**hmgn6 High mobility group nucleosome-binding domain 6 in Danio rerio**

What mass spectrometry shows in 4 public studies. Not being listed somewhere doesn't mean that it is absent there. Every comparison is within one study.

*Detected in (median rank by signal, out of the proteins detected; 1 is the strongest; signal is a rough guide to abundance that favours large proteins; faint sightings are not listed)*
* tectum and habenula — rank 120 of 720 (1 study)
* atrium — rank 710 of 5300 (1 study)
* ventricle — rank 960 of 5000 (1 study)
* sperm — rank 2100 of 4700 (1 study)
* PAC2 cells — rank 3900 of 6400 (1 study)

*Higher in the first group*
* zebrafish PAC2 embryonic cell line cultured cells | day 18 (early stationary phase) vs day 7 (mid-exponential phase) | 6.4× (n=3)